**Candida albicans Sepiapterin reductase family protein (orf19.5194.1)**

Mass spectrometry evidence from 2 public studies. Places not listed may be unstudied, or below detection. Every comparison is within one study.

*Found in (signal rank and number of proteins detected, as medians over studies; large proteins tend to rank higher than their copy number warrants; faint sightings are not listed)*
- cultured cells  rank 1100 of 3300 (1 study)
- bone marrow-derived macrophages (Mus musculus with Candida albicans)  rank 3600 of 9300 (1 study)

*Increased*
- Candida albicans SC5314 cells; YNB-NAG vs YNB minimal medium: 2.2× (n=4)
- Candida albicans SC5314 cells; Lee medium vs YNB minimal medium: 2× (n=4)